## PI 32:1

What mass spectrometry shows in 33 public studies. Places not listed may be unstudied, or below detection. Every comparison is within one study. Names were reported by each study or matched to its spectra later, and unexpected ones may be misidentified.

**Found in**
- blood plasma (Homo sapiens); 4 studies
- head (Drosophila melanogaster); 3 studies
- liver (Mus musculus); 2 studies
- skeletal muscle (Mus musculus); 2 studies
- small intestine (Mus musculus); 2 studies
- testis (Mus musculus); 2 studies
- eggs (Aedes albopictus); 1 study
- leaf (Arabidopsis thaliana); 1 study
- root (Arabidopsis thaliana); 1 study
- blood plasma (Canis lupus familiaris); 1 study
- HEK293 cells (Homo sapiens); 1 study
- MDA-MB-468 cells (Homo sapiens); 1 study
- blood serum (Homo sapiens); 1 study
- white adipose tissue (Homo sapiens); 1 study
- GSC 8-11 cells (Homo sapiens); 1 study
- liver (Homo sapiens); 1 study
- 22Rv1 cells (Homo sapiens); 1 study
- hepatocytes (Homo sapiens); 1 study
- A549-ACE2 cells (Homo sapiens); 1 study
- MIA PaCa-2 cells (Homo sapiens); 1 study
- brain (Mus musculus); 1 study
- brown adipose tissue (Mus musculus); 1 study
- ear skin (Mus musculus); 1 study
- eye (Mus musculus); 1 study
- kidney (Mus musculus); 1 study
- sciatic nerve (Mus musculus); 1 study
- blood serum (Mus musculus); 1 study
- colon (Mus musculus); 1 study
- lung (Mus musculus); 1 study
- pancreas (Mus musculus); 1 study
- spleen (Mus musculus); 1 study
- stomach (Mus musculus); 1 study
- white adipose tissue (Mus musculus); 1 study
- cortical neurons (Mus musculus); 1 study
- CH12 cells (Mus musculus); 1 study
- Neuro2A cells (Mus musculus); 1 study
- cerebral cortex (Mus musculus); 1 study
- CD4+ T cells (Mus musculus); 1 study
- colon (Rattus norvegicus); 1 study
- intestinal neoplasm (Rattus norvegicus); 1 study
- blood plasma (Rattus norvegicus); 1 study

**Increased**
- lauric acid-rich diet vs normal chow, both with vehicle, in plasma of female mice with experimental autoimmune encephalomyelitis: 11x (n=9)
- fish oil vs control, in colon of rats: 2.2x (n=3)
- Fads2 knockout vs wild type, in ear skin of 8-10 week old male C57BL/6J mice: 1.8x (n=3)
- infarct region 3 h after ischemia/reperfusion vs sham control, in left ventricle heart tissue of mice: 4.6x (n=6)
- infarct region 24 h after ischemia/reperfusion vs sham control, in left ventricle heart tissue of mice: 2.1x (n=6)
- border region 3 h after ischemia/reperfusion vs sham control, in left ventricle heart tissue of mice: 4.2x (n=6)
- border region 24 h after ischemia/reperfusion vs sham control, in left ventricle heart tissue of mice: 1.9x (n=6)

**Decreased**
- prednisolone (3 days) vs before treatment, in blood plasma of fasted adult Beagle dogs in the prednisolone study: 1.9x (n=8)
- high-fat diet vs low-fat control diet, before meal, in blood plasma of rats fed a high-fat diet vs blood plasma of rats fed a low-fat control diet: quantified only in control before meal (n=10)
- esophageal adenocarcinoma vs healthy normal esophagus, in esophageal biopsy tissue from patients: 5.7x (n=10)
- 370 µM homocysteine for 8 h vs 100 µM methionine at 0 h, in human MDA-MB-468 breast cancer cells: 1.8x (n=3)
- 370 µM homocysteine for 24 h vs 100 µM methionine at 0 h, in human MDA-MB-468 breast cancer cells: 2x (n=4)
- 370 µM homocysteine for 48 h vs 100 µM methionine at 0 h, in human MDA-MB-468 breast cancer cells: 1.7x (n=4)